**Bone marrow acylcarnitines in male C57BL/6J mice after long-term high-fat feeding compared with normal diet**

Adult male C57BL/6J mice were fed a high-fat diet for 16 to 20 weeks or kept on a normal diet, after which bone marrow was collected and acylcarnitines were measured by targeted LC-MS/MS. Long-term high-fat feeding is a standard mouse model of diet-induced obesity and expands marrow fat. Acylcarnitines report the flux of fatty acids through mitochondrial beta-oxidation, and their accumulation can indicate oxidation that is incomplete or overloaded.

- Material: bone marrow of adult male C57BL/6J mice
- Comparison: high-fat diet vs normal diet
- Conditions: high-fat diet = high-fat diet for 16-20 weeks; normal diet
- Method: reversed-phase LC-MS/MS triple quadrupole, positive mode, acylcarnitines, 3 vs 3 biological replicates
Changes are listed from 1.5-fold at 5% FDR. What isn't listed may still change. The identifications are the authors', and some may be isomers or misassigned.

Of 25 compounds compared, 11 were higher and none lower in “high-fat diet” than in “normal diet”.

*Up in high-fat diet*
- CAR 8:1 [3.8-fold, 3/3 agree, q=0.0001]
- CAR 5:0 [2.4-fold, 3/3 agree, q=0.004]
- CAR 20:4 [2.3-fold, 3/3 agree, q=0.002]
- CAR 14:2 [2.1-fold, 3/3 agree, q=0.004]
- CAR 10:0 [2.1-fold, 3/3 agree, q=0.005]
- CAR 10:1 [2-fold, 3/3 agree, q=0.004]
- CAR 12:1 [2-fold, 3/3 agree, q=0.004]
- CAR 8:0 [2-fold, 3/3 agree, q=0.004]
- CAR 14:1 [1.7-fold, 3/3 agree, q=0.01]
- CAR 18:2;OH [1.6-fold, 3/3 agree, q=0.02]
- CAR 12:0 [1.6-fold, 3/3 agree, q=0.03]

Every change is an increase, and most involve medium-chain species (C8 to C14, including unsaturated forms) along with C5 acylcarnitine (CAR 5:0), which comes mainly from leucine and isoleucine breakdown. Accumulation of medium-chain intermediates is often read as fatty acid supply outpacing complete oxidation. The largest fold changes mostly fall on the least abundant species, so their estimates are the least precise.